# Homo sapiens Filamin A-interacting protein 1-like (FILIP1L) [Q4L180]

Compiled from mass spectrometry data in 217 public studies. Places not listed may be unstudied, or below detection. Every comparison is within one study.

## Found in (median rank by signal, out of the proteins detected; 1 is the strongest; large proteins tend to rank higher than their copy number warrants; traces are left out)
cardiac organoids | no. 270 of 6600 (1 study)
QH cells | no. 240 of 3500 (1 study)
MRC-5 cells | no. 310 of 5900 (1 study)
astrocytes | no. 320 of 5600 (1 study)
MRC-5 cells (Homo sapiens with Simian adenovirus Y25 with Severe acute respiratory syndrome coronavirus 2) | no. 440 of 5900 (1 study)
ARPE-19 cells | no. 540 of 8300 (1 study)
fibroblasts (Homo sapiens with Murine respirovirus) | no. 680 of 7300 (1 study)
skeletal muscle myotubes | no. 600 of 3600 (1 study)
astrocytes (Homo sapiens with Severe acute respiratory syndrome coronavirus 2) | no. 790 of 5600 (1 study)
coronary artery smooth muscle cells | no. 680 of 4000 (1 study)
astrocytes (Homo sapiens with Human immunodeficiency virus 1 with Severe acute respiratory syndrome coronavirus 2) | no. 810 of 5600 (1 study)
OE33 cells | no. 660 of 3700 (1 study)
kidney tubular epithelial cells | no. 1000 of 9200 (1 study)
tumor | no. 950 of 6200 (1 study)
choroid plexus organoids | no. 960 of 6300 (1 study)
blood outgrowth endothelial cells | no. 1200 of 8300 (1 study)
SK-N-SH cells (Homo sapiens with Severe acute respiratory syndrome coronavirus 2) | no. 940 of 4600 (1 study)
TIG-3 cells | no. 1100 of 6700 (1 study)
Merkel cell carcinoma xenograft tumor (Homo sapiens with Mus musculus) | no. 1500 of 11000 (1 study)
trophectoderm stem cells | no. 820 of 3000 (1 study)
lung microvascular endothelial cells | no. 1000 of 4600 (1 study)
foreskin fibroblasts | no. 1100 of 4900 (2 studies, 470 to 1800)
A2780 cells | no. 1400 of 7300 (1 study)
SNU-387 cells | no. 1300 of 6300 (2 studies, 61 to 2600)
synovial membrane | no. 1400 of 7000 (1 study)
pleura | no. 1300 of 5500 (1 study)
menstrual blood-derived mesenchymal stem cells | no. 640 of 1300 (1 study)
hepatic stellate cells | no. 1500 of 6400 (1 study)
thoracic aorta | no. 1500 of 6800 (1 study)
infrarenal aorta | no. 920 of 2300 (1 study)
pancreatic islets | no. 1300 of 4700 (1 study)
HFF-1 cells (Homo sapiens with Monkeypox virus) | no. 1100 of 3000 (1 study)
skeletal muscle fibers | no. 880 of 2000 (3 studies, 630 to 1100)
AC16 cells (Homo sapiens with Severe acute respiratory syndrome coronavirus 2) | no. 1300 of 4400 (1 study)
bronchial epithelial cells | no. 1500 of 5500 (1 study)
valve interstitial cells | no. 1800 of 7600 (1 study)
urothelial cells | no. 1800 of 7500 (1 study)
1BR3-hTERT cells | no. 1800 of 7400 (1 study)
urothelial cells (Homo sapiens with BK polyomavirus) | no. 1800 of 7500 (1 study)
HFFF2 cells | no. 1700 of 6700 (1 study)
iPSC-derived astrocytes (Homo sapiens with JC polyomavirus) | no. 1900 of 7600 (1 study)
BJ-5ta cells | no. 1700 of 6400 (1 study)
dental pulp stem cells | no. 1500 of 4400 (1 study)
cardiac endothelial cells | no. 2000 of 8400 (1 study)
heart left ventricle | no. 1600 of 5300 (2 studies, 860 to 2400)
embryoid bodies | no. 1900 of 7200 (1 study)
femoral artery | no. 1400 of 3600 (1 study)
liver endothelial cells | no. 2200 of 8400 (1 study)
dermal microvascular endothelial cells | no. 1900 of 6500 (1 study)
pancreatic tumor | no. 2200 of 8200 (2 studies, 2100 to 2300)
bronchial epithelial cells (Homo sapiens with Severe acute respiratory syndrome-related coronavirus) | no. 1800 of 5400 (1 study)
left atrium | no. 1800 of 5300 (1 study)
dermal lymphatic endothelial cells | no. 1700 of 4600 (1 study)
fibroblasts | no. 2100 of 7000 (4 studies, 680 to 3900)
fibroblastic foci | no. 1300 of 2700 (1 study)
granulosa cells | no. 1900 of 5700 (1 study)
synovial fibroblasts | no. 2000 of 6000 (1 study)
bronchial epithelial cells (Homo sapiens with Severe acute respiratory syndrome coronavirus 2) | no. 1900 of 5400 (1 study)
VL-17A cells | no. 2000 of 6100 (1 study)
N/TERT-1 keratinocytes | no. 2200 of 6900 (1 study)
cancer-associated fibroblasts | no. 2100 of 6700 (2 studies, 2100 to 2200)
LX-2 cells | no. 2200 of 7300 (2 studies, 1600 to 2900)
endothelial colony forming cells | no. 2400 of 8300 (1 study)
DAOY cells | no. 2100 of 5900 (2 studies, 1700 to 2500)
mesangial cells | no. 2300 of 6800 (1 study)
CD4+ CAR-T cells | no. 2100 of 5100 (1 study)
iPSC-derived endothelial cells | no. 2500 of 6700 (1 study)
coronary artery endothelial cells | no. 2100 of 4800 (2 studies, 1700 to 2600)
HFF-1 cells | no. 2200 of 5400 (3 studies, 640 to 2800)
KGN cells | no. 2000 of 4200 (2 studies, 1700 to 2300)
U-87 MG cells | no. 2600 of 7400 (1 study)
adipose-derived stem cells | no. 1700 of 3100 (1 study)
Huh7 cells (Homo sapiens with Severe acute respiratory syndrome coronavirus 2) | no. 2000 of 4200 (1 study)
carotid atherosclerotic plaque | no. 1700 of 3000 (2 studies, 880 to 2600)
induced hepatocytes | no. 2400 of 5900 (1 study)
lentoid bodies | no. 3000 of 8700 (1 study)
iPSC-derived microglia | no. 2600 of 6500 (1 study)
internal thoracic artery endothelial cells | no. 1800 of 3000 (1 study)
dermal fibroblasts | no. 2500 of 5700 (6 studies, 1100 to 4300)
colon submucosa/wall | no. 1800 of 3000 (1 study)
MDA-MB-231 cells | no. 2700 of 6400 (7 studies, 2000 to 5400)
renal proximal tubular epithelial cells | no. 2900 of 7500 (1 study)
BJ fibroblasts | no. 1700 of 2500 (1 study)
renal proximal tubular epithelial cells (Homo sapiens with BK polyomavirus) | no. 3000 of 7500 (1 study)
kidney endothelial cells | no. 3200 of 8500 (1 study)
cholangiocytes | no. 3000 of 7500 (1 study)
mammary epithelial and breast cancer cell lines | no. 2200 of 4300 (1 study)
lung endothelial cells | no. 3200 of 8500 (1 study)
HaCaT cells | no. 3400 of 9000 (2 studies, 1700 to 5000)
colorectal tumor | no. 3200 of 8000 (2 studies, 2800 to 3600)
small airway | no. 1800 of 2600 (1 study)
aortic endothelial cells | no. 3300 of 8600 (1 study)
HFF-1 cells (Homo sapiens with Human betaherpesvirus 5) | no. 2600 of 5100 (1 study)
iPSC-derived myoblasts | no. 2700 of 5700 (1 study)
HUVEC | no. 3000 of 6500 (5 studies, 1100 to 3800)
colon | no. 2800 of 5800 (2 studies, 2500 to 3200)
HFFF-TERT fibroblasts (Homo sapiens with Human betaherpesvirus 5) | no. 3100 of 7000 (2 studies, 1100 to 5100)
cerebral organoids | no. 3000 of 6500 (2 studies, 2300 to 3700)
mesenchymal stem cells | no. 2600 of 4800 (2 studies, 2200 to 2900)
pancreatic duct-like organoids | no. 2700 of 5200 (2 studies, 2500 to 2900)
endothelial cells | no. 2500 of 4300 (1 study)
SH-SY5Y cells | no. 3500 of 8400 (3 studies, 3400 to 5200)
bone marrow mesenchymal stromal cells | no. 2900 of 5800 (1 study)
SNU-423 cells | no. 3100 of 6600 (1 study)
fibroblasts (Homo sapiens with Human betaherpesvirus 5) | no. 3200 of 6900 (1 study)
brain endothelial cells | no. 3600 of 8500 (1 study)
iPSC-derived astrocytes | no. 3200 of 6900 (2 studies, 2200 to 4200)
transplanted colon organoids | no. 3200 of 6700 (1 study)
cancer cell lines | no. 3400 of 7300 (1 study)
HFFF-TERT fibroblasts (Homo sapiens with human cytomegalovirus) | no. 3000 of 5800 (1 study)
honeycomb cyst airway | no. 2400 of 3500 (1 study)
DKFZ-BT66 cells | no. 3000 of 5700 (1 study)
LM2 cells | no. 3400 of 7100 (1 study)
right atrium | no. 3100 of 5300 (1 study)
soleus muscle | no. 2900 of 4700 (2 studies, 2300 to 3600)
SW1990 cells | no. 3600 of 7000 (1 study)
metastatic pancreatic ductal adenocarcinoma tumor | no. 3600 of 7000 (1 study)
HepG2 cells | no. 3900 of 8000 (8 studies, middle half 2100 to 4900)
iPSC-derived cardioids | no. 3000 of 4600 (1 study)
Hep3B2.1-7 cells | no. 3600 of 6600 (1 study)
peripheral blood AML blasts | no. 3300 of 5500 (1 study)
Huh7 cells | no. 4400 of 9800 (3 studies, 2900 to 5200)
liver sinusoidal endothelial cells | no. 3700 of 6800 (1 study)
Caco-2 cells (Homo sapiens with Severe acute respiratory syndrome coronavirus 2) | no. 3100 of 4900 (1 study)
hTERT RPE-1 cells | no. 3900 of 7800 (2 studies, 2600 to 5200)
GAMG cells | no. 3700 of 7000 (2 studies, 3000 to 4500)
A-498 cells | no. 3900 of 7400 (1 study)
embryonic stem cells | no. 4300 of 9000 (1 study)
Calu-3 cells (Homo sapiens with Severe acute respiratory syndrome coronavirus 2) | no. 3900 of 7400 (1 study)
SCaBER cells | no. 3400 of 5400 (1 study)
iPSC-derived retinal pigment epithelium | no. 4000 of 7600 (1 study)
urinary bladder | no. 3100 of 4600 (1 study)
lung tumor | no. 3800 of 6800 (2 studies, 3300 to 4300)
RCC4 cells | no. 3700 of 6300 (1 study)
ovarian tumor | no. 3800 of 6800 (2 studies, 3600 to 4100)
skin fibroblasts | no. 3100 of 4500 (3 studies, 1300 to 3800)
EBC-1 cells | no. 3900 of 7100 (1 study)
SW620 cells | no. 3900 of 6800 (2 studies, 2800 to 5000)
pancreatic neuroendocrine neoplasm | no. 4000 of 7000 (1 study)
kidney cortex | no. 3700 of 6200 (1 study)
H4 cells | no. 3400 of 5100 (1 study)
OECM-1 cells | no. 4000 of 6700 (1 study)
left ventricle | no. 3500 of 5000 (1 study)
colorectal adenoma | no. 3900 of 6300 (2 studies, 3300 to 4500)
organotypic epidermis | no. 4000 of 6700 (1 study)
DKFZ-BT40 cells | no. 3700 of 5600 (1 study)
kidney tubulointerstitium | no. 4200 of 6800 (1 study)
HFFF2 cells (Homo sapiens with Human betaherpesvirus 5) | no. 4400 of 6800 (1 study)
osteoblasts | no. 4500 of 7100 (1 study)
pancreas | no. 4300 of 6400 (1 study)
SEM cells | no. 4900 of 8100 (1 study)
retinal pigment epithelium | no. 4800 of 7100 (1 study)
liver metastasis | no. 4800 of 7000 (1 study)
THP-1 cells | no. 4800 of 7100 (1 study)
iPSC-derived cardiomyocytes | no. 6200 of 11000 (1 study)
HMC3 cells | no. 5400 of 8100 (2 studies, 5100 to 5700)
head and neck squamous cell carcinoma tumor | no. 5700 of 9200 (1 study)
colon organoids | no. 5200 of 7500 (1 study)
IMR-90 cells | no. 5500 of 8500 (1 study)
PANC-1 cells | no. 5700 of 8600 (1 study)

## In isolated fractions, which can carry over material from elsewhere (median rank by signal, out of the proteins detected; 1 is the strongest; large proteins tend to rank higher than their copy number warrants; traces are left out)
fibroblasts, nucleus (Homo sapiens with Murine respirovirus) | no. 1500 of 6600 (1 study)
fibroblasts, nucleus | no. 1500 of 6600 (1 study)
fibroblasts, organelles (Homo sapiens with Murine respirovirus) | no. 1700 of 6700 (1 study)
fibroblasts, organelles | no. 1800 of 6700 (1 study)
glioblastoma cells, mitochondria-associated membranes | no. 2100 of 7500 (1 study)

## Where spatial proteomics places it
plasma membrane (UniProt gives cytoplasm and membrane) | HFFF2 cells, fibroblasts

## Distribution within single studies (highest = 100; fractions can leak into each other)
pleura cancer cell lines 100, biliary tract cancer cell lines 92, liver cancer cell lines 90, central nervous system cancer cell lines 69, down to prostate cancer cell lines 15
MCF7 cells 100, BT-549 cells 38, HCC1187 cells 34, HCC70 cells 33, down to HCC1954 cells 25
MCF7 cells 100, MDA-MB-157 cells 68, CAL-51 cells 64, BT-20 cells 43, down to T47D cells 32
MDA-MB-231 cells 100, HCC1937 cells 13, SUM185PE cells 11, MDA-MB-468 cells 11, down to HCC2157 cells 7
hepatic stellate cells 100, liver sinusoidal endothelial cells 13
foreskin fibroblasts 100, embryoid bodies 27, induced pluripotent stem cells 12
foreskin fibroblasts 100, embryoid bodies 28, embryonic stem cells 25
foreskin fibroblasts 100, embryonic stem cells 31, embryoid bodies 28
TALL-104 cells 100, COG-LL-402h cells 90, Kasumi-2 cells 65, MHH-CALL-2 cells 49, down to P12-ICHIKAWA cells 9
iPSC-derived endothelial cells 100, HUVEC 42
SNU-387 cells 100, Hep3B cells 38, HepG2 cells 28, Huh7 cells 28, down to HuH-1 cells 8
SNU-387 cells 100, Hep3B cells 39, HepG2 cells 29, Huh7 cells 28, down to HuH-1 cells 8

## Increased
human A1847 ovarian cancer cells; dBET6-resistant vs parental: quantified only in dBET6-resistant (n=4)
human A1847 ovarian cancer cells; thalidomide-degrader-resistant vs parental: quantified only in Thal-resistant (n=4)
human A431 epidermoid carcinoma cells; gefitinib (48 h) vs untreated, both with control siRNA: 1.3x (n=3)
human ASC/TERT1 adipose-derived mesenchymal stem cells carrying an empty vector; osteogenic induction for 14 days vs growth medium (day 0), mock control cells: 2.1x (n=3)
human ASC/TERT1 adipose-derived mesenchymal stem cells carrying a control shRNA vector; osteogenic induction for 14 days vs growth medium (day 0), control shRNA cells: 1.7x (n=3)
primary B cells isolated from human peripheral blood and cultured; EBV infection (4 days) vs uninfected: 2.6x (n=3)
primary B cells isolated from human peripheral blood and cultured; EBV infection (7 days) vs uninfected: 3.8x (n=3)
primary B cells isolated from human peripheral blood and cultured; EBV infection (14 days) vs uninfected: 5.7x (n=3)
primary B cells isolated from human peripheral blood and cultured; EBV infection (28 days) vs uninfected: 6.6x (n=3)
blood plasma of women with a live birth after infertility; third trimester vs first trimester, unassisted conception: 3.2x (n=4)
human C3A hepatocellular carcinoma cells; 3D culture vs 2D culture: 2.1x (n=3)
human Caco-2 cells; TNFa-mix vs untreated: quantified only in TNFa-mix (n=6)
human Calu-3 lung adenocarcinoma cells; ancestral SARS-CoV-2 (7 days) vs UV-inactivated ancestral virus: 1.4x (n=3)
human Calu-3 lung adenocarcinoma cells; ancestral SARS-CoV-2 (7 days) vs not infected: 1.4x (n=3)
human Calu-3 lung adenocarcinoma cells; alpha variant SARS-CoV-2 (7 days) vs not infected: 1.6x (n=3)
embryoid bodies differentiated from human hi12 iPSCs vs human hi12 induced pluripotent stem cells; embryoid bodies vs iPSCs: 2.2x (n=3)
microdissected parenchymal regions of pancreas from pancreatic ductal adenocarcinoma patients; neoplastic parenchyma vs histologically healthy acinar parenchyma: 2.4x (n=9)
nuclear fraction of primary human foreskin fibroblasts; HSV-1 RF (3 h) vs mock: 2.4x (n=3)
human HCC827 lung adenocarcinoma cells; gefitinib-resistant HCC827/GR vs parental HCC827: quantified only in GR resistant (n=3)
human HCCLM3 hepatocellular carcinoma cells; TGFB1 (10 ng/mL, 48 h) vs untreated: quantified only in TGFB1 (n=3)
human HEK293T cells; chronic heat stress 39 °C for 1 day vs 37 °C, Hsp90β knockout: 3.3x (n=3)
human HEK293T cells; chronic heat stress 39 °C for 4 days vs 37 °C, Hsp90β knockout: 12x (n=3)
decellularized extracellular matrix deposited by iPSC-derived cardiac fibroblasts; pro-fibrotic conditions (no bFGF, higher seeding density) vs control (bFGF): 10x (n=3)
human induced pluripotent stem cells differentiated into keratinocytes in culture; day 17 of differentiation vs day 0: 9.1x (n=5)
human induced pluripotent stem cells differentiated into keratinocytes in culture; passage 0 vs day 17 of differentiation: 2x (n=5)
human Ff-I01 iPSCs differentiated into hepatocyte-like cells in 2D culture; day 11 of differentiation vs day 0 iPSCs: 2.6x (n=3)
human Ff-I01 iPSCs differentiated into hepatocyte-like cells in 2D culture; day 13 of differentiation vs day 0 iPSCs: 4x (n=3)
human Ff-I01 iPSCs differentiated into hepatocyte-like cells in 2D culture; day 17 of differentiation vs day 0 iPSCs: 11x (n=2)
human Ff-I01 iPSCs differentiated into hepatocyte-like cells in 2D culture; day 21 of differentiation vs day 0 iPSCs: 33x (n=3)
human KASUMI-2 acute lymphoblastic leukemia cells; triciribine (24 h) vs DMSO (24 h): 1.3x (n=4)
human LX2 hepatic stellate cells; A-83-01 vs no inhibitor, both with TGFb: 1.5x (n=3)
human epithelial ovarian cancer cells; re-adherent cells vs spheroids: 2.5x (n=3)
human PANC-1 pancreatic cancer cells; RMC-7977 (168 h) vs DMSO: 3x (n=3)
human induced pluripotent stem cell-derived retinal pigment epithelium monolayers; 12 h after enzymatic dissociation vs undissociated monolayer: 1.4x (n=3)
human induced pluripotent stem cell-derived retinal pigment epithelium monolayers; 48 h after enzymatic dissociation vs undissociated monolayer: 1.3x (n=3)
human RPE1 cells arrested in G1 with palbociclib; palbociclib 6 days vs 2 days: 1.4x (n=3)
human SH-SY5Y neuroblastoma cells; FT671 vs DMSO, undifferentiated: 1.6x (n=3)
human THP-1 monocytic cells; 40 nM bis-HTE-dd-cGAMP for 18 h vs untreated: 2x (n=4)
human WI-38 fibroblast cells; aging vs control: 2.6x

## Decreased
human 1BR3-hTERT immortalized fibroblasts; 6 Gy irradiation (48 h) vs untreated, in PBRM1 knockout cells: 1.7x (n=2)
adrenal gland tissue from children; adrenocortical tumour vs normal adrenal tissue: 2.6x (n=32)
primary human brain astrocytes cultured from healthy cortical tissue; SARS-CoV-2 infection vs mock: 2.2x (n=3)
primary human brain astrocytes cultured from healthy cortical tissue; HIV-1 and SARS-CoV-2 co-infection vs mock: 2.2x (n=3)
primary normal human bronchial epithelial cells (NHBE) grown in culture; DZNep vs vehicle, mock-infected: 1.8x (n=6)
normal human dermal fibroblasts cultured in vitro; conversion into adipocyte-like cells vs non-converted fibroblasts: quantified only in Fibroblasts (n=6)
adipocytes differentiated in culture from stromal vascular fraction cells of human subcutaneous adipose tissue; rosiglitazone vs solvent control: 1.6x (n=7)
human HepG2 hepatoma cells; diclofenac plus interleukin-6 vs interleukin-6 alone: 1.9x (n=3)
human HFF-1 foreskin fibroblasts; HCMV infection (72 h) vs mock, in ZAP knockout cells: 1.9x (n=4)
human HMC3 microglial cells; Torin2 (24 h) vs DMSO: 1.8x (n=3)
proliferative early-passage human IMR90 lung fibroblasts; hydrogen peroxide (2 h, lysed 24 h later) vs untreated: 1.7x (n=3)
human induced pluripotent stem cells 201B7 vs human dermal fibroblasts HDF1388 in culture; iPSC 201B7 vs parental dermal fibroblasts: quantified only in Fibroblasts (n=3)
infrarenal abdominal aorta tissue from human adults; aneurysm tissue without thrombus vs control aorta: 17x (n=5)
immortalized human KM155C25 skeletal muscle satellite cells; differentiation day 2 (48 h) vs proliferating myoblasts (day -1): 1.4x (n=3)
immortalized human KM155C25 skeletal muscle satellite cells; differentiation day 3 (72 h) vs proliferating myoblasts (day -1): 1.3x (n=3)
human MCF-7 breast cancer cells FACS-sorted from 3D spheroids; co-culture with neural progenitor cells vs spheroids alone: 5x (n=4)
human MDA-MB-231 breast cancer cells; WEHI-092 (6 h) vs DMSO: 1.5x (n=5)
human SH-SY5Y neuroblastoma cells; differentiated vs undifferentiated, wild type: quantified only in Undiff WT (n=3)
human WERI-RB1 retinoblastoma cells; etoposide-resistant WERI-ETOR vs parental WERI-RB1: 1.9x (n=5)
human WPMY-1 prostate stromal cells; miR-141 overexpression vs scrambled control: 1.6x (n=3)

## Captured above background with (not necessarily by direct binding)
anti-HA affinity purifications from human cells stably expressing HA-tagged constructs; N-terminally tagged ATG13 pull-down vs HA-miniTURBO-GFP: 13x (n=3)
anti-HA affinity purifications from human cells stably expressing HA-tagged constructs; C-terminally tagged ATG13 pull-down vs HA-miniTURBO-GFP: 6.8x (n=3)
streptavidin BioID pull-downs from human LX-2 hepatic stellate cells; BirA-TAZ pull-down vs BirA empty: 3.2x (n=3)
streptavidin pull-downs of biotinylated proteins from human MRC-5/hTERT lung fibroblasts expressing TurboID fusions; TYK2-TurboID vs TurboID-GFP-NES, no IFN-α2: 3.1x (n=3)
APEX2 proximity-labelling streptavidin pull-downs from human U2OS Flp-In T-REx cells expressing mitochondria-anchored FRB-FIS1; APEX2-ULK1 wild type vs APEX2 alone, both tethered to mitochondria: 3.4x (n=3)
APEX2 proximity-labelling streptavidin pull-downs from human U2OS Flp-In T-REx cells expressing mitochondria-anchored FRB-FIS1; APEX2-ULK1-K46I vs APEX2 alone, both tethered to mitochondria: 3x (n=3)

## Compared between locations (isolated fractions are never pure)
guanidine-HCl extracts of thoracic aortic aneurysm tissue from patients; heparin cation exchange peak vs protein extract: 9.3x lower (n=4)
Homo sapiens; blood outgrowth endothelial cells vs umbilical vein endothelial cells, both untreated: 3.8x higher (n=3)
Homo sapiens; cancer-associated fibroblasts vs cancer cell lines: 34x higher (n=3)
Homo sapiens; fibroblasts vs iPSCs: 8.1x higher (n=3)
Homo sapiens; foreskin fibroblasts vs H9 embryonic stem cells: 4x higher (n=3)
Homo sapiens; foreskin fibroblasts vs HS980 embryonic stem cells: 3.1x higher (n=3)
Homo sapiens; hepatic stellate cells vs hepatocytes: quantified only in Stellate cells (n=3)

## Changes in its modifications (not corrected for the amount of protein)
S1000 phosphorylation (Q4L180): human RPE-1 retinal pigment epithelial cells; DYRK1A(WT)-SFB overexpression vs parental: 5.1x higher (n=4)
S1000 phosphorylation (Q4L180): human RPE-1 retinal pigment epithelial cells; kinase-dead DYRK1A(K188R)-SFB vs wild-type DYRK1A-SFB overexpression: 7.2x lower (n=4)
S1010 phosphorylation (Q4L180): human iPSC-derived alveolar epithelial type 2 cells carrying doxycycline-inducible KRAS G12D; doxycycline-induced KRAS G12D vs vehicle: 1.3x lower (n=4)
S1013 phosphorylation (Q4L180): human cardiac myocytes (HCM) in culture; 10% serum (10 min) vs untreated: 1.8x lower (n=4)
S1013 phosphorylation (Q4L180): human RPE1 epithelial cells; DYRK1B-SFB overexpression (doxycycline, 36 h) vs DYRK1B control line: 1.4x higher (n=2)
S1041 phosphorylation (Q4L180): human cardiac myocytes (HCM) in culture; 10% serum (10 min) vs untreated: 1.8x higher (n=4)
S1049 phosphorylation (Q4L180): human 59M ovarian cancer cells; CT45 siRNA vs control siRNA, untreated: 3.5x higher (n=4)
S1049 phosphorylation (Q4L180): human 59M ovarian cancer cells; CT45 siRNA vs control siRNA, carboplatin: 3.1x higher (n=4)
S1049 phosphorylation (Q4L180): human coronary artery endothelial cells in culture; VEGFA (15 min) vs untreated: 3x higher (n=4)
S1049 phosphorylation (Q4L180): human HepG2 cells; 10% serum (10 min) vs untreated: 2.7x lower (n=4)
S1049 phosphorylation (Q4L180): human OVCAR5 ovarian cancer cells; cisplatin for 24 h vs untreated, V5 control cells: 2x higher (n=4)
S1049 phosphorylation (Q4L180): human OVCAR5 ovarian cancer cells; cisplatin for 24 h vs untreated, V5-CT45 cells: 1.6x higher (n=4)
S1049 phosphorylation (Q4L180): differentiated human SGBS adipocytes at day 12; 2 µM rosiglitazone vs solvent control: 1.6x lower (n=4)
S1049 phosphorylation (Q4L180): differentiated human SGBS adipocytes at day 12 vs human SGBS preadipocytes; differentiated adipocytes (solvent) vs preadipocytes: 5.4x lower (n=4)
S1049 phosphorylation (Q4L180): human U251 glioblastoma cells; 10 µM L41 (72 h) vs untreated: 3x lower (n=4)
S1049 phosphorylation (Q4L180): human U251 glioblastoma cells; 10 µM ALGERNON (72 h) vs untreated: 1.9x lower (n=4)
S1082 phosphorylation (Q4L180): human cardiac myocytes (HCM) in culture; 10% serum (10 min) vs untreated: 1.7x lower (n=4)
S1082 phosphorylation (Q4L180): human HaCaT cells; 10% serum (10 min) vs untreated: 26x lower (n=4)
S791 phosphorylation (Q4L180): human cardiac myocytes (HCM) in culture; 10% serum (10 min) vs untreated: 1.9x higher (n=4)
S791 phosphorylation (Q4L180): human NCI-H358 lung cancer cells; MRTX1257 (24 h) vs DMSO: 3.8x higher (n=4)
S791 phosphorylation (Q4L180): human HaCaT cells; 10% serum (10 min) vs untreated: 2.3x higher (n=4)
S791 phosphorylation (Q4L180): human liver cancer cells; PIM3 overexpression vs control: 2.7x higher (n=3)
S791 phosphorylation (Q4L180): human PANC-1 pancreatic carcinoma cells; vvDD-IL2 vaccinia virus infection vs mock: 1.5x lower (n=4)
S791 phosphorylation (Q4L180): human RPE1 epithelial cells; DYRK1B-SFB overexpression (doxycycline, 36 h) vs DYRK1B control line: 2.5x higher (n=2)
S791 phosphorylation (Q4L180): human RPE-1 retinal pigment epithelial cells; DYRK1A(WT)-SFB overexpression vs parental: 2x higher (n=4)
S791 phosphorylation (Q4L180): human RPE-1 retinal pigment epithelial cells; kinase-dead DYRK1A(K188R)-SFB vs wild-type DYRK1A-SFB overexpression: 3x lower (n=4)
S791 phosphorylation (Q4L180): differentiated human SGBS adipocytes at day 12; 2 µM rosiglitazone vs solvent control: 1.9x lower (n=4)
S791 phosphorylation (Q4L180): differentiated human SGBS adipocytes at day 12 vs human SGBS preadipocytes; differentiated adipocytes (solvent) vs preadipocytes: 10x lower (n=4)
S921 phosphorylation (Q4L180): human cardiac myocytes (HCM) in culture; 10% serum (10 min) vs untreated: 1.9x higher (n=4)
S974 phosphorylation (Q4L180): human HaCaT cells; 10% serum (10 min) vs untreated: 12x lower (n=4)
T955 phosphorylation (Q4L180): human cardiac myocytes (HCM) in culture; 10% serum (10 min) vs untreated: 2.5x lower (n=4)
T955 phosphorylation (Q4L180): human RPE1 epithelial cells; DYRK1B-SFB overexpression (doxycycline, 36 h) vs DYRK1B control line: 1.4x lower (n=2)
T986 phosphorylation (Q4L180): human cardiac myocytes (HCM) in culture; 10% serum (10 min) vs untreated: 2.8x lower (n=4)
T986 phosphorylation (Q4L180): human HaCaT cells; 10% serum (10 min) vs untreated: 4.2x lower (n=4)
T986 phosphorylation (Q4L180): human OVCAR5 ovarian cancer cells; cisplatin for 24 h vs untreated, V5-CT45 cells: 1.7x higher (n=4)
T986 phosphorylation (Q4L180): human RPE1 epithelial cells; DYRK1B-SFB overexpression (doxycycline, 36 h) vs DYRK1B control line: 1.5x lower (n=2)
T986 phosphorylation (Q4L180): human RPE-1 retinal pigment epithelial cells; DYRK1A(WT)-SFB overexpression vs parental: 8.1x higher (n=4)
T986 phosphorylation (Q4L180): human RPE-1 retinal pigment epithelial cells; kinase-dead DYRK1A(K188R)-SFB vs wild-type DYRK1A-SFB overexpression: 11x lower (n=4)
T986 phosphorylation (Q4L180): differentiated human SGBS adipocytes at day 12; 2 µM rosiglitazone vs solvent control: 1.9x lower (n=4)
T986 phosphorylation (Q4L180): differentiated human SGBS adipocytes at day 12 vs human SGBS preadipocytes; differentiated adipocytes (solvent) vs preadipocytes: 4.6x lower (n=4)
T986 and/or T994 phosphorylation (Q4L180): human iPSC-derived alveolar epithelial type 2 cells carrying doxycycline-inducible KRAS G12D; doxycycline-induced KRAS G12D vs vehicle: 1.6x lower (n=4)
T994 phosphorylation (Q4L180): human cardiac myocytes (HCM) in culture; 10% serum (10 min) vs untreated: 1.6x lower (n=4)
T994 phosphorylation (Q4L180): human HaCaT cells; 10% serum (10 min) vs untreated: 4.6x lower (n=4)
T994 phosphorylation (Q4L180): human RPE1 epithelial cells; DYRK1B-SFB overexpression (doxycycline, 36 h) vs DYRK1B control line: 1.5x lower (n=2)
T994 phosphorylation (Q4L180): human RPE-1 retinal pigment epithelial cells; DYRK1A(WT)-SFB overexpression vs parental: 3x higher (n=4)
T994 phosphorylation (Q4L180): human RPE-1 retinal pigment epithelial cells; kinase-dead DYRK1A(K188R)-SFB vs wild-type DYRK1A-SFB overexpression: 3.8x lower (n=4)
T994 phosphorylation (Q4L180): human skin-derived mast cells cultured from skin; SCF (30 min) vs untreated: 2.8x lower (n=3)
T994 phosphorylation (Q4L180): human skin-derived mast cells cultured from foreskin tissue; SCF (30 min) vs untreated: 2.8x lower (n=3)
T994 phosphorylation (Q4L180): human U251 glioblastoma cells carrying doxycycline-inducible shRNA; DYRK1A shRNA vs scramble control, both with doxycycline for 48 h: 3x lower (n=4)
T998 phosphorylation (Q4L180): human RPE1 epithelial cells; DYRK1B-SFB overexpression (doxycycline, 36 h) vs DYRK1B control line: 2.1x higher (n=2)